## Pstpip2 Proline-serine-threonine phosphatase-interacting protein 2, Rattus norvegicus

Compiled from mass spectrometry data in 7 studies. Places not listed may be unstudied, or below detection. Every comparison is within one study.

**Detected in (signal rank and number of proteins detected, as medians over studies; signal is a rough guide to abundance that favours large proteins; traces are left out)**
  NR8383 cells: #2400 of 6000 (1 study)
  oligodendrocyte precursor cells: #1900 of 3400 (1 study)
  liver: #2900 of 4600 (3 studies, 2100 to 4100)
  heart: #4500 of 6700 (1 study)

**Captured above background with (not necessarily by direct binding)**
  anti-AKAP2 immunoprecipitations from primary rat cardiac fibroblasts | AKAP2 immunoprecipitation vs control IgG | quantified only in AKAP2 IP (n=3)